Title: Ursodeoxycholic acid

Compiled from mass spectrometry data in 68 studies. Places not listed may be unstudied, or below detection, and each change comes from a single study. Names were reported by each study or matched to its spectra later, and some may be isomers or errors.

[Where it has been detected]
blood plasma (Homo sapiens) — 15 studies
blood serum (Homo sapiens) — 12 studies
feces (Homo sapiens) — 7 studies
blood plasma (Mus musculus) — 6 studies
blood serum (Mus musculus) — 4 studies
feces (Mus musculus) — 3 studies
liver (Mus musculus) — 2 studies
small intestine contents (Mus musculus) — 2 studies
blood plasma (Rattus norvegicus) — 2 studies
blood serum (Canis lupus familiaris) — 1 study
feces (Canis lupus familiaris) — 1 study
duodenum (Homo sapiens with microbial community) — 1 study
jejunum (Homo sapiens with microbial community) — 1 study
cerebrospinal fluid (Homo sapiens) — 1 study
blood plasma (Macaca mulatta) — 1 study
lung (Macaca mulatta) — 1 study
trachea (Macaca mulatta) — 1 study
small intestine (Mus musculus) — 1 study
gut contents (Mus musculus) — 1 study
blood plasma (Mus musculus with Plasmodium chabaudi) — 1 study
cecum (Mus musculus) — 1 study
heart (Mus musculus) — 1 study
proximal small intestine contents (Mus musculus) — 1 study
mid small intestine contents (Mus musculus) — 1 study
distal small intestine contents (Mus musculus) — 1 study
feces (Mus musculus with Limosilactobacillus reuteri) — 1 study
intestine (Mus musculus) — 1 study
cecum (Rattus norvegicus) — 1 study
blood serum (Rattus norvegicus) — 1 study
right ventricle (Rattus norvegicus) — 1 study
gastrocnemius muscle (Rattus norvegicus) — 1 study
lung (Rattus norvegicus) — 1 study
liver (Rattus norvegicus) — 1 study
brown adipose tissue (Rattus norvegicus) — 1 study
white adipose tissue (Rattus norvegicus) — 1 study
kidney (Rattus norvegicus) — 1 study
heart (Rattus norvegicus) — 1 study
cerebral cortex (Rattus norvegicus) — 1 study
feces (microbial community with Mus musculus) — 1 study
feces (microbial community with Homo sapiens) — 1 study

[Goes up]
blood plasma of obese adults vs blood plasma of lean adults without neuropathy | obesity without neuropathy vs lean controls | 2.3x (n=43)
plasma of male and female mice | high-fat diet vs control diet, in Dp16 mice | 7.4x (n=10)
plasma of male and female mice | Dp16 vs wild type, both on high-fat diet | 5.9x (n=13)
feces of gnotobiotic Il10-deficient mice colonized with defined bacterial strains | GUT-103 therapy after EER colonization vs EER alone | 25x (n=8)
feces of gnotobiotic Il10-deficient mice colonized with defined bacterial strains | GUT-103 prevention before EER colonization vs EER alone | 18x (n=7)
stool of people with primary Clostridioides difficile infection | week 2 vs week 1 after diagnosis | 5.2x (n=46)
stool of people with primary Clostridioides difficile infection | week 4 vs week 1 after diagnosis | 3.9x (n=36)
liver of C57BL/6 mice | 28 days vs 7 days after birth | 13x (n=5)
liver of C57BL/6 mice | 56 days vs 7 days after birth | 10x (n=5)
liver of adult mice with AAV-mediated hepatocyte Cox10 deletion or floxed controls | Cox10 knockout vs Cox10 floxed control | 53x (n=5)

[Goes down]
blood plasma of healthy adults with overweight or obesity | high-dose glucagon vs placebo, both at 71 h of infusion | 4.8x (n=10)
serum of adult male C57BL/6J mice | ozone vs air exposure, both on normal drinking water | 5.5x (n=8)
serum of adult male C57BL/6J mice | antibiotic cocktail vs normal drinking water, both exposed to air | quantified only in water air (n=7)
blood serum of male Wistar rats | antibiotic cocktail vs no antibiotics, in lean rats | quantified only in Lean (n=5)
cecum of male Wistar rats | antibiotic cocktail vs no antibiotics, in lean rats | quantified only in Lean (n=6)
cecum of male Wistar rats | antibiotic cocktail vs no antibiotics, in diet-induced obesity | 760x (n=6)
cecum of male Wistar rats | RYGB surgery vs no surgery (diet-induced obesity) | 11x (n=9)
cecum of male Wistar rats | antibiotic cocktail vs no antibiotics, after RYGB | 18x (n=9)
brain cortex of rats | post-stroke depression model vs sham operation | 2.2x (n=6)
luminal contents of the distal small intestine of C57BL/6 mice | amoxicillin vs vehicle | 72x (n=6)
feces of healthy adult humans | centenarians vs young adults (21-55 years) | 11x (n=48)
human feces | colorectal cancer vs healthy controls | 2.5x (n=30)
feces of female C57BL/6 mice | 2% cholestyramine diet vs control diet, day 14 | 26x (n=6)
feces of female C57BL/6 mice | 2% cholestyramine diet vs control diet, day 21 | 50x (n=6)
feces of female C57BL/6 mice | 2% cholestyramine diet vs control diet, day 28 | 49x (n=6)
intestinal contents of female mice | cefoperazone (10 days, no recovery) vs no antibiotics | 990x (n=5)
intestinal contents of female mice | clindamycin vs no antibiotics | 2600x (n=5)
intestinal contents of female mice | vancomycin vs no antibiotics | 1300x (n=6)
intestinal contents of male mice | cefoperazone (10 days, no recovery) vs no antibiotics | 780x (n=5); this study has 2 more such comparisons
liver of C57BL/6 mice | 14 days vs 7 days after birth | quantified only in day 7 (n=5)
luminal contents of the mid small intestine of C57BL/6 mice | amoxicillin vs vehicle | 25x (n=6)
luminal contents of the proximal small intestine of C57BL/6 mice | amoxicillin vs vehicle | 29x (n=6)
luminal contents of the stomach of C57BL/6 mice | amoxicillin vs vehicle | 10x (n=6)